**FTN_0908, UPF0250 protein FTN_0908 in Francisella tularensis**

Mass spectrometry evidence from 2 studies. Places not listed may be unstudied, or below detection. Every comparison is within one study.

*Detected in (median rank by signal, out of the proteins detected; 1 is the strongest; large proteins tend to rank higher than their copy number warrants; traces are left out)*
• cultured cells: #500 of 1300 (1 study)

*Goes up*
• lpxD1 null mutant vs wild type, both at 18 °C, in membrane-enriched fraction of Francisella tularensis subsp. novicida U112 cultures: 2.5x (n=3)
• lpxD1 null mutant vs wild type, both at 21 °C, in membrane-enriched fraction of Francisella tularensis subsp. novicida U112 cultures: 1.5x (n=3)